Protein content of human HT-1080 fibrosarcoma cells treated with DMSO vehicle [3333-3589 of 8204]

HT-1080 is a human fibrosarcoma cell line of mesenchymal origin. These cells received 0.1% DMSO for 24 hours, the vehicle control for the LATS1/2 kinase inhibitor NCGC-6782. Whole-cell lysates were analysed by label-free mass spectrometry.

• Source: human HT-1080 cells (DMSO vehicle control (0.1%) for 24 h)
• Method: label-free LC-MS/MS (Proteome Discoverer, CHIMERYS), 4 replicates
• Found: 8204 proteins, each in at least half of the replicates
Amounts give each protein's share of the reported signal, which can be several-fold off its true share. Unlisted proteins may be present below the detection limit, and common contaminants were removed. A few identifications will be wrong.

RASAL2 (Ras GTPase-activating protein nGAP) [Q9UJF2]: 26 ppm; AKT1 (RAC-alpha serine/threonine-protein kinase) [P31749]: 26 ppm; GADD45GIP1 (Large ribosomal subunit protein mL64) [Q8TAE8]: 26 ppm; CDK5 (Cyclin-dependent kinase 5) [Q00535]: 26 ppm; AASS (Alpha-aminoadipic semialdehyde synthase, mitochondrial) [Q9UDR5]: 26 ppm; GDAP1 (Ganglioside-induced differentiation-associated protein 1) [Q8TB36]: 26 ppm; AASDHPPT (L-aminoadipate-semialdehyde dehydrogenase-phosphopantetheinyl transferase) [Q9NRN7]: 26 ppm; COA7 (Cytochrome c oxidase assembly factor 7) [Q96BR5]: 26 ppm; PEA15 (Astrocytic phosphoprotein PEA-15) [Q15121]: 26 ppm; MAN2B1 (Lysosomal alpha-mannosidase) [O00754]: 26 ppm; TPP1 (Tripeptidyl-peptidase 1) [O14773]: 26 ppm; CCNH (Cyclin-H) [P51946]: 26 ppm; PTDSS1 (Phosphatidylserine synthase 1) [P48651]: 26 ppm; DNAAF10 (Dynein axonemal assembly factor 10) [Q96MX6]: 26 ppm; QRICH1 (Transcriptional regulator QRICH1) [Q2TAL8]: 26 ppm; DCTD (Deoxycytidylate deaminase) [P32321]: 25 ppm; ARHGAP21 (Rho GTPase-activating protein 21) [Q5T5U3]: 25 ppm; TMCC3 (Transmembrane and coiled-coil domain protein 3) [Q9ULS5]: 25 ppm; TK1 (Thymidine kinase, cytosolic) [P04183]: 25 ppm; VPS11 (Vacuolar protein sorting-associated protein 11 homolog) [Q9H270]: 25 ppm; DIAPH3 (Protein diaphanous homolog 3) [Q9NSV4]: 25 ppm; CDK17 (Cyclin-dependent kinase 17) [Q00537]: 25 ppm; GSTZ1 (Maleylacetoacetate isomerase) [O43708]: 25 ppm; SEC61A2 (Protein transport protein Sec61 subunit alpha isoform 2) [Q9H9S3]: 25 ppm; DGUOK (Deoxyguanosine kinase, mitochondrial) [Q16854]: 25 ppm; SNRPC (U1 small nuclear ribonucleoprotein C) [P09234]: 25 ppm; TAP1 (Antigen peptide transporter 1) [Q03518]: 25 ppm.
CNOT10 (CCR4-NOT transcription complex subunit 10) [Q9H9A5]: 25 ppm; CASP8 (Caspase-8) [Q14790]: 25 ppm; DERL2 (Derlin-2) [Q9GZP9]: 25 ppm; PTGR3 (Prostaglandin reductase 3) [Q8N4Q0]: 25 ppm; GM2A (Ganglioside GM2 activator) [P17900]: 25 ppm; TUBB8 (Tubulin beta-8 chain) [Q3ZCM7]: 25 ppm; RAB31 (Ras-related protein Rab-31) [Q13636]: 25 ppm; ACTA2 (Actin, aortic smooth muscle) [P62736]: 25 ppm; TIGAR (Fructose-2,6-bisphosphatase TIGAR) [Q9NQ88]: 25 ppm; VPS28 (Vacuolar protein sorting-associated protein 28 homolog) [Q9UK41]: 25 ppm; NACA2 (Nascent polypeptide-associated complex subunit alpha-2) [Q9H009]: 25 ppm; KIFC1 (Kinesin-like protein KIFC1) [Q9BW19]: 25 ppm; PNPO (Pyridoxine-5'-phosphate oxidase) [Q9NVS9]: 25 ppm; CRLF3 (Cytokine receptor-like factor 3) [Q8IUI8]: 25 ppm; BABAM2 (BRISC and BRCA1-A complex member 2) [Q9NXR7]: 25 ppm; ITSN2 (Intersectin-2) [Q9NZM3]: 25 ppm; MRPL18 (Large ribosomal subunit protein uL18m) [Q9H0U6]: 25 ppm; UQCRH (Cytochrome b-c1 complex subunit 6, mitochondrial) [P07919]: 25 ppm; FAM111B (Serine protease FAM111B) [Q6SJ93]: 25 ppm; RIPK1 (Receptor-interacting serine/threonine-protein kinase 1) [Q13546]: 25 ppm; CD55 (Complement decay-accelerating factor) [P08174]: 25 ppm; IFT25 (Intraflagellar transport protein 25 homolog) [Q9Y547]: 25 ppm; POLD2 (DNA polymerase delta subunit 2) [P49005]: 25 ppm; AGPAT5 (1-acyl-sn-glycerol-3-phosphate acyltransferase epsilon) [Q9NUQ2]: 25 ppm; IL6ST (Interleukin-6 receptor subunit beta) [P40189]: 25 ppm; MARS2 (Methionine--tRNA ligase, mitochondrial) [Q96GW9]: 25 ppm; NDUFS5 (NADH dehydrogenase [ubiquinone] iron-sulfur protein 5) [O43920]: 25 ppm.
CDK11B (Cyclin-dependent kinase 11B) [P21127]: 25 ppm; FARP1 (FERM, ARHGEF and pleckstrin domain-containing protein 1) [Q9Y4F1]: 25 ppm; SFSWAP (Splicing factor, suppressor of white-apricot homolog) [Q12872]: 25 ppm; PKLR (Pyruvate kinase PKLR) [P30613]: 25 ppm; PRDX4 (Peroxiredoxin-4) [Q13162]: 25 ppm; MGAT1 (Alpha-1,3-mannosyl-glycoprotein 2-beta-N-acetylglucosaminyltransferase) [P26572]: 25 ppm; JAGN1 (Protein jagunal homolog 1) [Q8N5M9]: 25 ppm; QRSL1 (Glutamyl-tRNA(Gln) amidotransferase subunit A, mitochondrial) [Q9H0R6]: 25 ppm; ZBTB11 (Zinc finger and BTB domain-containing protein 11) [O95625]: 25 ppm; MED20 (Mediator of RNA polymerase II transcription subunit 20) [Q9H944]: 25 ppm; EBP (3-beta-hydroxysteroid-Delta(8),Delta(7)-isomerase) [Q15125]: 25 ppm; IVNS1ABP (Influenza virus NS1A-binding protein) [Q9Y6Y0]: 25 ppm; CGNL1 (Cingulin-like protein 1) [Q0VF96]: 25 ppm; SGPP1 (Sphingosine-1-phosphate phosphatase 1) [Q9BX95]: 25 ppm; RAB9A (Ras-related protein Rab-9A) [P51151]: 25 ppm; WBP2 (WW domain-binding protein 2) [Q969T9]: 25 ppm; PMS1 (PMS1 protein homolog 1) [P54277]: 25 ppm; PPP6C (Serine/threonine-protein phosphatase 6 catalytic subunit) [O00743]: 25 ppm; AARSD1 (Alanyl-tRNA editing protein Aarsd1) [Q9BTE6]: 25 ppm; SERPINB1 (Leukocyte elastase inhibitor) [P30740]: 25 ppm; FKBP11 (Peptidyl-prolyl cis-trans isomerase FKBP11) [Q9NYL4]: 25 ppm; PDXK (Pyridoxal kinase) [O00764]: 24 ppm; RUSF1 (RUS family member 1) [Q96GQ5]: 24 ppm; PITHD1 (PITH domain-containing protein 1) [Q9GZP4]: 24 ppm; ACVR1B (Activin receptor type-1B) [P36896]: 24 ppm; SPECC1 (Cytospin-B) [Q5M775]: 24 ppm; SETX (Probable helicase senataxin) [Q7Z333]: 24 ppm.
NEDD4 (E3 ubiquitin-protein ligase NEDD4) [P46934]: 24 ppm; CDS2 (Phosphatidate cytidylyltransferase 2) [O95674]: 24 ppm; ZC3H7B (Zinc finger CCCH domain-containing protein 7B) [Q9UGR2]: 24 ppm; SELENOT (Thioredoxin reductase-like selenoprotein T) [P62341]: 24 ppm; EHHADH (Peroxisomal bifunctional enzyme) [Q08426]: 24 ppm; BUD13 (BUD13 homolog) [Q9BRD0]: 24 ppm; RAB17 (Ras-related protein Rab-17) [Q9H0T7]: 24 ppm; TBC1D9B (TBC1 domain family member 9B) [Q66K14]: 24 ppm; SYAP1 (Synapse-associated protein 1) [Q96A49]: 24 ppm; EAPP (E2F-associated phosphoprotein) [Q56P03]: 24 ppm; TTC1 (Tetratricopeptide repeat protein 1) [Q99614]: 24 ppm; LSM14B (Protein LSM14 homolog B) [Q9BX40]: 24 ppm; MRPL16 (Large ribosomal subunit protein uL16m) [Q9NX20]: 24 ppm; EDF1 (Endothelial differentiation-related factor 1) [O60869]: 24 ppm; FIS1 (Mitochondrial fission 1 protein) [Q9Y3D6]: 24 ppm; SNAP23 (Synaptosomal-associated protein 23) [O00161]: 24 ppm; DOCK4 (Dedicator of cytokinesis protein 4) [Q8N1I0]: 24 ppm; TBC1D17 (TBC1 domain family member 17) [Q9HA65]: 24 ppm; MAP1LC3B2 (Microtubule-associated protein 1 light chain 3 beta 2) [A6NCE7]: 24 ppm; HELZ (Probable helicase with zinc finger domain) [P42694]: 24 ppm; PHF23 (PHD finger protein 23) [Q9BUL5]: 24 ppm; CTSL (Procathepsin L) [P07711]: 24 ppm; EIF1AY (Eukaryotic translation initiation factor 1A, Y-chromosomal) [O14602]: 24 ppm; POLR3C (DNA-directed RNA polymerase III subunit RPC3) [Q9BUI4]: 24 ppm; SETD2 (Histone-lysine N-methyltransferase SETD2) [Q9BYW2]: 24 ppm; MRPS10 (Small ribosomal subunit protein uS10m) [P82664]: 24 ppm; DDAH2 (Putative hydrolase DDAH2) [O95865]: 24 ppm.
INTS8 (Integrator complex subunit 8) [Q75QN2]: 24 ppm; CISD1 (CDGSH iron-sulfur domain-containing protein 1) [Q9NZ45]: 24 ppm; MRPL50 (Large ribosomal subunit protein mL50) [Q8N5N7]: 24 ppm; PTPRK (Receptor-type tyrosine-protein phosphatase kappa) [Q15262]: 24 ppm; PPHLN1 (Periphilin-1) [Q8NEY8]: 24 ppm; TRMT61A (tRNA (adenine(58)-N(1))-methyltransferase catalytic subunit TRMT61A) [Q96FX7]: 24 ppm; H6PD (GDH/6PGL endoplasmic bifunctional protein) [O95479]: 24 ppm; CZIB (CXXC motif containing zinc binding protein) [Q9NWV4]: 24 ppm; GOLPH3L (Golgi phosphoprotein 3-like) [Q9H4A5]: 24 ppm; COMMD3 (COMM domain-containing protein 3) [Q9UBI1]: 24 ppm; COQ8A (Atypical kinase COQ8A, mitochondrial) [Q8NI60]: 24 ppm; TENM3 (Teneurin-3) [Q9P273]: 24 ppm; UGGT2 (UDP-glucose:glycoprotein glucosyltransferase 2) [Q9NYU1]: 24 ppm; CAMK2G (Calcium/calmodulin-dependent protein kinase type II subunit gamma) [Q13555]: 24 ppm; LIG4 (DNA ligase 4) [P49917]: 24 ppm; MICAL1 ([F-actin]-monooxygenase MICAL1) [Q8TDZ2]: 24 ppm; ASCC1 (Activating signal cointegrator 1 complex subunit 1) [Q8N9N2]: 24 ppm; STK3 (Serine/threonine-protein kinase 3) [Q13188]: 24 ppm; PPIP5K2 (Inositol hexakisphosphate and diphosphoinositol-pentakisphosphate kinase 2) [O43314]: 24 ppm; RIMOC1 (RAB7A-interacting MON1-CCZ1 complex subunit 1) [A6NDU8]: 24 ppm; CCZ1B (Vacuolar fusion protein CCZ1 homolog B) [P86790]: 24 ppm; TMEM11 (Transmembrane protein 11, mitochondrial) [P17152]: 24 ppm; CORO7 (Coronin-7) [P57737]: 24 ppm; SNX4 (Sorting nexin-4) [O95219]: 24 ppm; MRPL48 (Large ribosomal subunit protein mL48) [Q96GC5]: 24 ppm; ABCC4 (ATP-binding cassette sub-family C member 4) [O15439]: 24 ppm; SBF1 (Myotubularin-related protein 5) [O95248]: 24 ppm.
STX7 (Syntaxin-7) [O15400]: 24 ppm; SPIN1 (Spindlin-1) [Q9Y657]: 24 ppm; STK10 (Serine/threonine-protein kinase 10) [O94804]: 24 ppm; MPHOSPH6 (M-phase phosphoprotein 6) [Q99547]: 23 ppm; PIGG (GPI ethanolamine phosphate transferase 2, catalytic subunit) [Q5H8A4]: 23 ppm; PFDN1 (Prefoldin subunit 1) [O60925]: 23 ppm; ZNF318 (Zinc finger protein 318) [Q5VUA4]: 23 ppm; SNIP1 (Smad nuclear-interacting protein 1) [Q8TAD8]: 23 ppm; PLEKHA2 (Pleckstrin homology domain-containing family A member 2) [Q9HB19]: 23 ppm; ATAD5 (ATPase family AAA domain-containing protein 5) [Q96QE3]: 23 ppm; PPCS (Phosphopantothenate--cysteine ligase) [Q9HAB8]: 23 ppm; HMOX1 (Heme oxygenase 1) [P09601]: 23 ppm; MRPS21 (Small ribosomal subunit protein bS21m) [P82921]: 23 ppm; PEAK1 (Inactive tyrosine-protein kinase PEAK1) [Q9H792]: 23 ppm; CACNA2D1 (Voltage-dependent calcium channel subunit alpha-2/delta-1) [P54289]: 23 ppm; TGOLN2 (Trans-Golgi network integral membrane protein 2) [O43493]: 23 ppm; FUCA2 (Plasma alpha-L-fucosidase) [Q9BTY2]: 23 ppm; ZMYM2 (Zinc finger MYM-type protein 2) [Q9UBW7]: 23 ppm; BUD23 (18S rRNA (guanine-N(7))-methyltransferase) [O43709]: 23 ppm; IRF2BP1 (Interferon regulatory factor 2-binding protein 1) [Q8IU81]: 23 ppm; INTS9 (Integrator complex subunit 9) [Q9NV88]: 23 ppm; RRP36 (Ribosomal RNA processing protein 36 homolog) [Q96EU6]: 23 ppm; SIL1 (Nucleotide exchange factor SIL1) [Q9H173]: 23 ppm; CD82 (CD82 antigen) [P27701]: 23 ppm; TRIP4 (Activating signal cointegrator 1) [Q15650]: 23 ppm; PTK7 (Inactive tyrosine-protein kinase 7) [Q13308]: 23 ppm; NUDT16 (U8 snoRNA-decapping enzyme) [Q96DE0]: 23 ppm.
VPS53 (Vacuolar protein sorting-associated protein 53 homolog) [Q5VIR6]: 23 ppm; CHCHD2 (Coiled-coil-helix-coiled-coil-helix domain-containing protein 2) [Q9Y6H1]: 23 ppm; DIPK2A (Divergent protein kinase domain 2A) [Q8NDZ4]: 23 ppm; GPAT4 (Glycerol-3-phosphate acyltransferase 4) [Q86UL3]: 23 ppm; SIRT6 (NAD-dependent protein deacylase sirtuin-6) [Q8N6T7]: 23 ppm; DRAP1 (Dr1-associated corepressor) [Q14919]: 23 ppm; AIFM2 (Ferroptosis suppressor protein 1) [Q9BRQ8]: 23 ppm; COG3 (Conserved oligomeric Golgi complex subunit 3) [Q96JB2]: 23 ppm; APOO (MICOS complex subunit MIC26) [Q9BUR5]: 23 ppm; DDX28 (Probable ATP-dependent RNA helicase DDX28) [Q9NUL7]: 23 ppm; B3GAT3 (Galactosylgalactosylxylosylprotein 3-beta-glucuronosyltransferase 3) [O94766]: 23 ppm; SPOUT1 (28S rRNA (uridine-N(3))-methyltransferase) [Q5T280]: 23 ppm; HLA-A (HLA class I histocompatibility antigen, A alpha chain) [P04439]: 23 ppm; NDUFAF5 (Arginine-hydroxylase NDUFAF5, mitochondrial) [Q5TEU4]: 23 ppm; THBS2 (Thrombospondin-2) [P35442]: 23 ppm; PSMG2 (Proteasome assembly chaperone 2) [Q969U7]: 23 ppm; RABEP1 (Rab GTPase-binding effector protein 1) [Q15276]: 23 ppm; TRAM1 (Translocating chain-associated membrane protein 1) [Q15629]: 23 ppm; ATG16L1 (Autophagy-related protein 16-1) [Q676U5]: 23 ppm; TASOR2 (Protein TASOR 2) [Q5VWN6]: 23 ppm; E2F4 (Transcription factor E2F4) [Q16254]: 23 ppm; TENT4B (Terminal nucleotidyltransferase 4B) [Q8NDF8]: 23 ppm; DPP7 (Dipeptidyl peptidase 2) [Q9UHL4]: 23 ppm; RABGEF1 (Rab5 GDP/GTP exchange factor) [Q9UJ41]: 23 ppm; CLCN7 (H(+)/Cl(-) exchange transporter 7) [P51798]: 23 ppm; KAT7 (Histone acetyltransferase KAT7) [O95251]: 23 ppm; DICER1 (Endoribonuclease Dicer) [Q9UPY3]: 23 ppm.
REEP4 (Receptor expression-enhancing protein 4) [Q9H6H4]: 23 ppm; PCNT (Pericentrin) [O95613]: 23 ppm; KIF1C (Kinesin-like protein KIF1C) [O43896]: 23 ppm; EIF4E2 (Eukaryotic translation initiation factor 4E type 2) [O60573]: 23 ppm; ANKRD28 (Serine/threonine-protein phosphatase 6 regulatory ankyrin repeat subunit A) [O15084]: 23 ppm; NMT2 (Glycylpeptide N-tetradecanoyltransferase 2) [O60551]: 23 ppm; CCDC90B (Coiled-coil domain-containing protein 90B, mitochondrial) [Q9GZT6]: 23 ppm; TRIM21 (E3 ubiquitin-protein ligase TRIM21) [P19474]: 23 ppm; STIL (SCL-interrupting locus protein) [Q15468]: 23 ppm; DCXR (L-xylulose reductase) [Q7Z4W1]: 23 ppm; MLH1 (DNA mismatch repair protein Mlh1) [P40692]: 23 ppm; MRPL10 (Large ribosomal subunit protein uL10m) [Q7Z7H8]: 23 ppm; NDUFA2 (NADH dehydrogenase [ubiquinone] 1 alpha subcomplex subunit 2) [O43678]: 22 ppm; PSME3IP1 (PSME3-interacting protein) [Q9GZU8]: 22 ppm; DPYD (Dihydropyrimidine dehydrogenase [NADP(+)]) [Q12882]: 22 ppm; BLMH (Bleomycin hydrolase) [Q13867]: 22 ppm; SMG8 (Nonsense-mediated mRNA decay factor SMG8) [Q8ND04]: 22 ppm; RAP1A (Ras-related protein Rap-1A) [P62834]: 22 ppm; MRPL40 (Large ribosomal subunit protein mL40) [Q9NQ50]: 22 ppm; GCLC (Glutamate--cysteine ligase catalytic subunit) [P48506]: 22 ppm; EVPL (Envoplakin) [Q92817]: 22 ppm; SCFD2 (Sec1 family domain-containing protein 2) [Q8WU76]: 22 ppm; OBSL1 (Obscurin-like protein 1) [O75147]: 22 ppm; CUTA (Protein CutA) [O60888]: 22 ppm; NUP58 (Nucleoporin p58/p45) [Q9BVL2]: 22 ppm; TAPBP (Tapasin) [O15533]: 22 ppm; DPH5 (Diphthine methyl ester synthase) [Q9H2P9]: 22 ppm.
RBMXL1 (RNA binding motif protein, X-linked-like-1) [Q96E39]: 22 ppm; LMF2 (Lipase maturation factor 2) [Q9BU23]: 22 ppm; PDZD8 (PDZ domain-containing protein 8) [Q8NEN9]: 22 ppm; STK26 (Serine/threonine-protein kinase 26) [Q9P289]: 22 ppm; TXLNG (Gamma-taxilin) [Q9NUQ3]: 22 ppm; INTS14 (Integrator complex subunit 14) [Q96SY0]: 22 ppm; CBX8 (Chromobox protein homolog 8) [Q9HC52]: 22 ppm; MTA3 (Metastasis-associated protein MTA3) [Q9BTC8]: 22 ppm; NUMB (Protein numb homolog) [P49757]: 22 ppm; LRCH1 (Leucine-rich repeat and calponin homology domain-containing protein 1) [Q9Y2L9]: 22 ppm; METTL5 (rRNA N(6)-adenosine-methyltransferase METTL5) [Q9NRN9]: 22 ppm; UBR2 (E3 ubiquitin-protein ligase UBR2) [Q8IWV8]: 22 ppm; QTRT2 (Queuine tRNA-ribosyltransferase accessory subunit 2) [Q9H974]: 22 ppm; COG1 (Conserved oligomeric Golgi complex subunit 1) [Q8WTW3]: 22 ppm; PPP3CC (Serine/threonine-protein phosphatase 2B catalytic subunit gamma isoform) [P48454]: 22 ppm; NIP7 (60S ribosome subunit biogenesis protein NIP7 homolog) [Q9Y221]: 22 ppm; MYO10 (Unconventional myosin-X) [Q9HD67]: 22 ppm; AKT2 (RAC-beta serine/threonine-protein kinase) [P31751]: 22 ppm; RAB29 (Ras-related protein Rab-7L1) [O14966]: 22 ppm; ACSF3 (Malonate--CoA ligase ACSF3, mitochondrial) [Q4G176]: 22 ppm; NSRP1 (Nuclear speckle splicing regulatory protein 1) [Q9H0G5]: 22 ppm; PTTG1IP (Pituitary tumor-transforming gene 1 protein-interacting protein) [P53801]: 22 ppm; SORBS3 (Vinexin) [O60504]: 22 ppm; C17orf75 (Protein Njmu-R1) [Q9HAS0]: 22 ppm; UQCC2 (Ubiquinol-cytochrome c reductase complex assembly factor 2) [Q9BRT2]: 22 ppm; SCYL2 (SCY1-like protein 2) [Q6P3W7]: 22 ppm; PHLDB1 (Pleckstrin homology-like domain family B member 1) [Q86UU1]: 22 ppm.
ACSL1 (Long-chain-fatty-acid--CoA ligase 1) [P33121]: 22 ppm; UBP1 (Upstream-binding protein 1) [Q9NZI7]: 22 ppm; ZNHIT2 (Zinc finger HIT domain-containing protein 2) [Q9UHR6]: 22 ppm; EARS2 (Nondiscriminating glutamyl-tRNA synthetase EARS2, mitochondrial) [Q5JPH6]: 22 ppm; MRPS24 (Small ribosomal subunit protein uS3m) [Q96EL2]: 22 ppm; RRP15 (RRP15-like protein) [Q9Y3B9]: 22 ppm; EIF1AX (Eukaryotic translation initiation factor 1A, X-chromosomal) [P47813]: 22 ppm; MTFP1 (Mitochondrial fission process protein 1) [Q9UDX5]: 22 ppm; ARL6IP1 (ADP-ribosylation factor-like protein 6-interacting protein 1) [Q15041]: 22 ppm; NAGLU (Alpha-N-acetylglucosaminidase) [P54802]: 22 ppm; LIMCH1 (LIM and calponin homology domains-containing protein 1) [Q9UPQ0]: 22 ppm; JAM3 (Junctional adhesion molecule C) [Q9BX67]: 22 ppm; DUSP3 (Dual specificity protein phosphatase 3) [P51452]: 22 ppm; POFUT2 (GDP-fucose protein O-fucosyltransferase 2) [Q9Y2G5]: 22 ppm.